## Gossypium hirsutum LOC107952958 L-ascorbate peroxidase

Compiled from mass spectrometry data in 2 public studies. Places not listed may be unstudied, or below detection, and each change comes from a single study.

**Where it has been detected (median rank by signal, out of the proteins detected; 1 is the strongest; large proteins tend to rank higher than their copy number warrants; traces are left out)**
  mature pollen  rank 14 of 4400 (1 study)
  pollen, binucleate microspore stage  rank 41 of 4500 (1 study)
  pollen  rank 41 of 810 (1 study)
  pollen, tetrad stage  rank 500 of 4400 (1 study)
  pollen, uninucleate microspore stage  rank 990 of 4400 (1 study)